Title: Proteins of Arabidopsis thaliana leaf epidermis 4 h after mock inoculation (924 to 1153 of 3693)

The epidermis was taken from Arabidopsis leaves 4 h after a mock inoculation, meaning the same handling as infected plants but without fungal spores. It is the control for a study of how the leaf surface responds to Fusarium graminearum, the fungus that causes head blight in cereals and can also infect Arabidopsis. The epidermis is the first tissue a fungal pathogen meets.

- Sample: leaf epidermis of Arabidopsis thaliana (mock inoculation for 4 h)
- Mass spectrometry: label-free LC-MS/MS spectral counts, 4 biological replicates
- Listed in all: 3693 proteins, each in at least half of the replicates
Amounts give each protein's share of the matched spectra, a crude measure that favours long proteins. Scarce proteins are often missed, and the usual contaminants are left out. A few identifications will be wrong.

- BRO1, Vacuolar-sorting protein BRO1 — 0.031%
- UGT78D1, Flavonol-3-O-rhamnosyltransferase — 0.031%
- P23-1, Co-chaperone protein p23-1 — 0.031%
- BIG, Auxin transport protein BIG — 0.031%
- VHA-G1, V-type proton ATPase subunit G1 — 0.031%
- PGIP1, Polygalacturonase inhibitor 1 — 0.031%
- At5g20950, Glycosyl hydrolase family protein — 0.031%
- RPS5A, Small ribosomal subunit protein uS7z — 0.031%
- At1g72550, Phenylalanine--tRNA ligase beta subunit, cytoplasmic — 0.031%
- At1g70570, anthranilate phosphoribosyltransferase, putative — 0.031%
- CBR2, NADH-cytochrome b5 reductase-like protein — 0.031%
- At3g08943, ARM repeat superfamily protein — 0.031%
- AVP1, Pyrophosphate-energized vacuolar membrane proton pump 1 — 0.03%
- PDIL2-1, Protein disulfide-isomerase like 2-1 — 0.03%
- SAM1, S-adenosylmethionine synthase 1 — 0.03%
- 4CLL7, 4-coumarate--CoA ligase-like 7 — 0.03%
- BGAL1, Beta-galactosidase 1 — 0.03%
- At1g52510, alpha/beta-Hydrolases superfamily protein — 0.03%
- At4g18810, NAD(P)-binding Rossmann-fold superfamily protein — 0.03%
- DSK2B, Ubiquitin domain-containing protein DSK2b — 0.03%
- MIK2, MDIS1-interacting receptor like kinase 2 — 0.03%
- At4g20840, Berberine bridge enzyme-like 21 — 0.03%
- RABB1C, Ras-related protein RABB1c — 0.03%
- PYD2, Dihydropyrimidinase — 0.03%
- PNSL5, Photosynthetic NDH subunit of lumenal location 5, chloroplastic — 0.03%
- TIL, Temperature-induced lipocalin-1 — 0.03%
- At2g21250, NAD(P)-linked oxidoreductase superfamily protein — 0.03%
- At5g44720, Molybdenum cofactor sulfurase family protein — 0.03%
- NAI2, TSA1-like protein — 0.03%
- ECA1, Calcium-transporting ATPase 1, endoplasmic reticulum-type — 0.03%, detected in 3 of 4
- BTF3, Basic transcription factor 3 — 0.03%
- At3g28270, UPF0496 protein At3g28270 — 0.03%
- RPS7B, Small ribosomal subunit protein eS7y — 0.03%
- PBD2, Proteasome subunit beta type-2-B — 0.03%
- CUT1, 3-ketoacyl-CoA synthase 6 — 0.03%
- DAAT, D-amino-acid transaminase, chloroplastic — 0.03%
- AHB2, Anaerobic nitrite reductase AHB2 — 0.03%
- VDAC3, Mitochondrial outer membrane protein porin 3 — 0.03%
- GSA1, Glutamate-1-semialdehyde 2,1-aminomutase 1, chloroplastic — 0.03%
- GET3A, ATPase GET3A — 0.03%
- RH11, DEAD-box ATP-dependent RNA helicase 11 — 0.03%
- At1g53430, Probable LRR receptor-like serine/threonine-protein kinase At1g53430 — 0.03%
- VSP2, Vegetative storage protein 2 — 0.03%
- CYCLASE2, Cyclase-like protein 2 — 0.03%
- CAND1, Cullin-associated NEDD8-dissociated protein 1 — 0.03%
- CYP19-3, Peptidyl-prolyl cis-trans isomerase CYP19-3 — 0.03%
- UGT89C1, Flavonol 7-O-rhamnosyltransferase — 0.03%
- PSB27-1, Photosystem II repair protein PSB27-H1, chloroplastic — 0.03%
- RABA2A, Ras-related protein RABA2a — 0.03%
- FBA5, Fructose-bisphosphate aldolase 5, cytosolic — 0.029%
- HSP70-4, Heat shock 70 kDa protein 4 — 0.029%
- MUR1, GDP-mannose 4,6 dehydratase 2 — 0.029%
- NAD7, NADH dehydrogenase [ubiquinone] iron-sulfur protein 2 — 0.029%
- PNP1, Polyribonucleotide nucleotidyltransferase 1, chloroplastic — 0.029%
- CAP1, Cyclase-associated protein 1 — 0.029%
- RHD3, Protein ROOT HAIR DEFECTIVE 3 — 0.029%
- HISN8, Histidinol dehydrogenase, chloroplastic — 0.029%
- SKP1A, SKP1-like protein 1A — 0.029%
- ISS1, Aromatic aminotransferase ISS1 — 0.029%
- PYRB, Aspartate carbamoyltransferase, chloroplastic — 0.029%
- NHL3, NDR1/HIN1-like protein 3 — 0.029%
- PPOX1, Protoporphyrinogen oxidase 1, chloroplastic — 0.029%
- TIF3H1, Eukaryotic translation initiation factor 3 subunit H — 0.029%
- BGLU26, Beta-glucosidase 26, peroxisomal — 0.029%
- At5g52320, cytochrome P450, family 96, subfamily A, polypeptide 4 — 0.029%
- NAGLU, Alpha-N-acetylglucosaminidase — 0.028%
- RCCR, Red chlorophyll catabolite reductase, chloroplastic — 0.028%
- PSP, Phosphoserine phosphatase, chloroplastic — 0.028%
- RPL4D, Large ribosomal subunit protein uL4y — 0.028%
- AOC4, Allene oxide cyclase 4, chloroplastic — 0.028%
- STR1, Thiosulfate/3-mercaptopyruvate sulfurtransferase 1, mitochondrial — 0.028%
- MAP65-1, 65-kDa microtubule-associated protein 1 — 0.028%
- PSAH2, Photosystem I reaction center subunit VI-2, chloroplastic — 0.028%
- SEC6, Exocyst complex component SEC6 — 0.028%
- GSTU13, Glutathione S-transferase U13 — 0.028%
- PURA1, Transcription factor Pur-alpha 1 — 0.028%
- UGP1, UTP--glucose-1-phosphate uridylyltransferase 1 — 0.028%
- rps7-A, Small ribosomal subunit protein uS7cz/uS7cy — 0.028%
- ACR12, ACT domain-containing protein ACR12 — 0.028%
- PGRL1A, PGR5-like protein 1A, chloroplastic — 0.028%
- At3g58140, Phenylalanine--tRNA ligase, chloroplastic/mitochondrial — 0.028%
- At3g54400, Eukaryotic aspartyl protease family protein — 0.028%
- At1g11930, Predicted pyridoxal phosphate-dependent enzyme, YBL036C type — 0.028%
- PLDDELTA, Phospholipase D delta — 0.028%
- GSTU17, Glutathione S-transferase U17 — 0.028%
- OVA9, Glutamine--tRNA ligase, cytoplasmic — 0.028%
- ARL8A, ADP-ribosylation factor-like protein 8a — 0.028%
- ABCB2, ABC transporter B family member 2 — 0.028%
- LACS8, Long chain acyl-CoA synthetase 8 — 0.028%
- At1g19130, RmlC-like jelly roll fold protein — 0.028%
- At5g02890, HXXXD-type acyl-transferase family protein — 0.028%
- FER1, Ferritin-1, chloroplastic — 0.028%
- SDH2-1, Succinate dehydrogenase [ubiquinone] iron-sulfur subunit 1, mitochondrial — 0.028%
- FAH, Fumarylacetoacetase — 0.028%
- CPK5, Calcium-dependent protein kinase 5 — 0.028%
- At3g18860, transducin family protein / WD-40 repeat family protein — 0.027%
- GPX6, Probable phospholipid hydroperoxide glutathione peroxidase 6, mitochondrial — 0.027%
- At2g40290, Eukaryotic translation initiation factor 2 subunit alpha homolog — 0.027%
- At2g20760, Clathrin light chain 1 — 0.027%
- HHL1, Protein HHL1, chloroplastic — 0.027%
- CYP83B1, Cytochrome P450 83B1 — 0.027%
- PBE1, Proteasome subunit beta type-5-A — 0.027%
- CXE12, Probable carboxylesterase 12 — 0.027%
- PAB8, Polyadenylate-binding protein 8 — 0.027%
- PYD3, Beta-ureidopropionase — 0.027%
- At3g02200, Proteasome component (PCI) domain protein — 0.027%
- RABA4A, Ras-related protein RABA4a — 0.027%
- At3g01520, Universal stress protein A-like protein — 0.027%
- PDX13, Pyridoxal 5'-phosphate synthase subunit PDX1.3 — 0.027%
- DRP3B, Dynamin-related protein 3B — 0.027%
- XTH4, Xyloglucan endotransglucosylase/hydrolase protein 4 — 0.027%
- AKR4C8, Aldo-keto reductase family 4 member C8 — 0.027%
- ISA3, Isoamylase 3, chloroplastic — 0.027%
- CHI, Endochitinase CHI — 0.027%
- At3g17940, Galactose mutarotase-like superfamily protein — 0.027%
- At4g33760, Aspartate--tRNA ligase, chloroplastic/mitochondrial — 0.027%
- PDIL1-6, Protein disulfide isomerase-like 1-6 — 0.027%
- RPL3A, Large ribosomal subunit protein uL3c — 0.027%
- KAT5, 3-ketoacyl-CoA thiolase 5, peroxisomal — 0.027%
- SCPL26, Serine carboxypeptidase-like 26 — 0.027%
- ADF3, Actin-depolymerizing factor 3 — 0.027%
- YCF54, Protein YCF54, chloroplastic — 0.027%
- RPE, Ribulose-5-phosphate-3-epimerase, chloroplastic — 0.027%
- RPN5A, 26S proteasome non-ATPase regulatory subunit 12 homolog A — 0.027%
- RPS12A, Small ribosomal subunit protein eS12z — 0.027%
- RPN12A, 26S proteasome non-ATPase regulatory subunit 8 homolog A — 0.027%
- At2g40660, Nucleic acid-binding, OB-fold-like protein — 0.027%
- HSBP, Heat shock factor-binding protein — 0.027%
- RPL5A, Large ribosomal subunit protein uL18z — 0.027%, detected in 3 of 4
- RPN10, 26S proteasome non-ATPase regulatory subunit 4 homolog — 0.027%
- GWD3, Phosphoglucan, water dikinase, chloroplastic — 0.027%
- UBP13, Ubiquitin C-terminal hydrolase 13 — 0.027%
- PMI1, Protein PLASTID MOVEMENT IMPAIRED 1 — 0.027%
- ALEU, Thiol protease aleurain — 0.026%
- PIP2-7, Aquaporin PIP2-7 — 0.026%
- TIC55, Protein TIC 55, chloroplastic — 0.026%
- TPS5, Alpha,alpha-trehalose-phosphate synthase [UDP-forming] 5 — 0.026%
- REC2, Protein REDUCED CHLOROPLAST COVERAGE 2 — 0.026%
- SOT16, Cytosolic sulfotransferase 16 — 0.026%
- TOL1, TOM1-like protein 1 — 0.026%
- PSAG, Photosystem I reaction center subunit V, chloroplastic — 0.026%
- At2g44310, Calcium-binding EF-hand family protein — 0.026%
- At3g16850, Pectin lyase-like superfamily protein — 0.026%
- CP12-1, Calvin cycle protein CP12-1, chloroplastic — 0.026%
- HSP70-16, Heat shock 70 kDa protein 16 — 0.026%
- GRXS17, Monothiol glutaredoxin-S17 — 0.026%
- AIP1-2, Actin-interacting protein 1-2 — 0.026%
- SYP71, Syntaxin-71 — 0.026%
- UGT85A5, UDP-glycosyltransferase 85A5 — 0.026%
- At4g37550, Acetamidase/Formamidase family protein — 0.026%
- CYCLASE1, Cyclase-like protein 1 — 0.026%
- ASD1, Alpha-L-arabinofuranosidase 1 — 0.026%
- PSBR, Photosystem II 10 kDa polypeptide, chloroplastic — 0.026%
- TIF3F1, Eukaryotic translation initiation factor 3 subunit F — 0.026%
- At2g32520, alpha/beta-Hydrolases superfamily protein — 0.026%
- SAR1B, Small COPII coat GTPase SAR1B — 0.026%
- OST1B, Dolichyl-diphosphooligosaccharide--protein glycosyltransferase subunit 1B — 0.026%
- At5g01750, Protein LURP-one-related 15 — 0.026%
- PAP2, Probable inactive purple acid phosphatase 2 — 0.026%
- NTF2B, Nuclear transport factor 2B — 0.026%
- UGE1, Bifunctional UDP-glucose 4-epimerase and UDP-xylose 4-epimerase 1 — 0.026%
- At3g56460, GroES-like zinc-binding alcohol dehydrogenase family protein — 0.026%
- PME3, Pectinesterase/pectinesterase inhibitor 3 — 0.026%
- GLDH, L-galactono-1,4-lactone dehydrogenase, mitochondrial — 0.026%
- RHM2, Trifunctional UDP-glucose 4,6-dehydratase/UDP-4-keto-6-deoxy-D-glucose 3,5-epimerase/UDP-4-keto-L-rhamnose-reductase RHM2 — 0.026%
- TL20.3, Thylakoid lumenal protein TL20.3, chloroplastic — 0.026%
- COG1, Conserved oligomeric Golgi complex subunit 1 — 0.026%
- At5g12940, Leucine-rich repeat (LRR) family protein — 0.026%
- At4g02580, NADH dehydrogenase [ubiquinone] flavoprotein 2, mitochondrial — 0.026%
- DDB1A, DNA damage-binding protein 1a — 0.026%
- rps4, Small ribosomal subunit protein uS4c — 0.026%
- GRXC2, Glutaredoxin-C2 — 0.026%
- ADC2, Arginine decarboxylase 2 — 0.026%
- GC5, Golgin candidate 5 — 0.026%
- GLU2, Ferredoxin-dependent glutamate synthase 2, chloroplastic — 0.026%
- At2g40600, appr-1-p processing enzyme family protein — 0.026%
- IQD32, Protein IQ-DOMAIN 32 — 0.026%
- FZL, Probable transmembrane GTPase FZO-like, chloroplastic — 0.026%
- HSP90-6, Heat shock protein 90-6, mitochondrial — 0.026%
- PANK2, Pantothenate kinase 2 — 0.026%
- GPX2, Probable glutathione peroxidase 2 — 0.026%
- AKR4C10, Aldo-keto reductase family 4 member C10 — 0.026%
- EMB3003, Dihydrolipoyllysine-residue acetyltransferase component 5 of pyruvate dehydrogenase complex, chloroplastic — 0.025%
- LTA3, Dihydrolipoyllysine-residue acetyltransferase component 1 of pyruvate dehydrogenase complex, mitochondrial — 0.025%
- KCR1, Very-long-chain 3-oxoacyl-CoA reductase 1 — 0.025%
- At5g24710, Transducin/WD40 repeat-like superfamily protein — 0.025%
- LTI65, Low-temperature-induced 65 kDa protein — 0.025%
- SMT2, 24-methylenesterol C-methyltransferase 2 — 0.025%
- RAD23D, Ubiquitin receptor RAD23d — 0.025%
- At3g44330, INVOLVED IN: protein processing — 0.025%
- LYM1, LysM domain-containing GPI-anchored protein 1 — 0.025%
- CLH1, Chlorophyllase-1 — 0.025%
- CRRSP38, Cysteine-rich repeat secretory protein 38 — 0.025%
- DJ1B, Protein DJ-1 homolog B — 0.025%
- PAP12, Probable plastid-lipid-associated protein 12, chloroplastic — 0.025%
- CYP86A2, Cytochrome P450 86A2 — 0.025%
- At4g13360, 3-hydroxyisobutyryl-CoA hydrolase-like protein 3, mitochondrial — 0.025%
- ABCE2, ABC transporter E family member 2 — 0.025%
- DEGP2, Protease Do-like 2, chloroplastic — 0.025%
- DHS1, Phospho-2-dehydro-3-deoxyheptonate aldolase 1, chloroplastic — 0.025%
- At5g43830, Aluminium induced protein with YGL and LRDR motifs — 0.025%
- At5g01010, EXPRESSED IN: 23 plant structures — 0.025%
- GRIP, Protein GRIP — 0.025%
- At1g07750, RmlC-like cupins superfamily protein — 0.025%
- MES3, Methylesterase 3 — 0.025%
- ATR1, NADPH--cytochrome P450 reductase 1 — 0.025%
- KLCR1, Protein KINESIN LIGHT CHAIN-RELATED 1 — 0.025%
- TPLATE, Protein TPLATE — 0.025%
- At2g35410, RNA-binding (RRM/RBD/RNP motifs) family protein — 0.025%
- AKHSDH2, Bifunctional aspartokinase/homoserine dehydrogenase 2, chloroplastic — 0.025%
- MDH2, Malate dehydrogenase 2, cytoplasmic — 0.025%
- GLX2-2, Hydroxyacylglutathione hydrolase cytoplasmic — 0.025%
- BAM2, Beta-amylase 2, chloroplastic — 0.025%
- EMB3004, Bifunctional 3-dehydroquinate dehydratase/shikimate dehydrogenase, chloroplastic — 0.025%
- AGAL3, Alpha-galactosidase 3 — 0.024%
- GLX2-4, Probable hydroxyacylglutathione hydrolase 2, chloroplastic — 0.024%
- RPS13, Small ribosomal subunit protein uS13c — 0.024%
- CBR1, NADH--cytochrome b5 reductase 1 — 0.024%
- SGT1B, Protein SGT1 homolog B — 0.024%
- PKP2, Plastidial pyruvate kinase 2 — 0.024%
- At3g04600, Tryptophan--tRNA ligase, cytoplasmic — 0.024%
- At1g61900, Uncharacterized GPI-anchored protein At1g61900 — 0.024%
- ALDH10A9, Aminoaldehyde dehydrogenase ALDH10A9, peroxisomal — 0.024%
- ABCF1, ABC transporter F family member 1 — 0.024%
- At3g62110, Pectin lyase-like superfamily protein — 0.024%
- RABE1C, Ras-related protein RABE1c — 0.024%, detected in 3 of 4
- At3g57050, Cystathionine beta-lyase, chloroplastic — 0.024%
- IMPA1, Importin subunit alpha-1 — 0.024%
- ATJ3, Chaperone protein dnaJ 3 — 0.024%
- ALDH3I1, Aldehyde dehydrogenase family 3 member I1, chloroplastic — 0.024%